**znf-207 BED-type domain-containing protein in Caenorhabditis elegans [Q9U3S8]**

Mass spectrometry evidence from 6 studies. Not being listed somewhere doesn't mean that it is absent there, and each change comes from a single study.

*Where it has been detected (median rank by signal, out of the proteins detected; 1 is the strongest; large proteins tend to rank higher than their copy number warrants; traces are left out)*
embryo	#1200 of 1900 (1 study)
whole organism	#2900 of 5200 (2 studies, 2800 to 3000)
young adult	#3300 of 4900 (1 study)

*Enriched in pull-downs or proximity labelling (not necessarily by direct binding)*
streptavidin pull-downs of biotinylated proteins from whole Caenorhabditis elegans animals; DAF-16::TurboID pull-down in daf-2(e1370) vs control line pull-down: quantified only in DAF-16 daf-2 (n=3)
TurboID proximity-labelling pull-downs from adult Caenorhabditis elegans; TurboID::PRG-1 pull-down vs TurboID::PIE-1 3'UTR control: 2.8-fold (n=3)